# orf19.8967 – RRM domain-containing protein in Candida albicans [A0A1D8PIF0]

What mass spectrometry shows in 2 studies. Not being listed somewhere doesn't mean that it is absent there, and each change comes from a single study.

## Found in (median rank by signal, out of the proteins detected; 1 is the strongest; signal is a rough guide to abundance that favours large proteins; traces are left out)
  cultured cells [#580 of 3300 (1 study)]
  bone marrow-derived macrophages (Mus musculus with Candida albicans) [#1400 of 9300 (1 study)]

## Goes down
  Candida albicans SC5314 cells | Lee medium vs YNB minimal medium | 2.4× (n=4)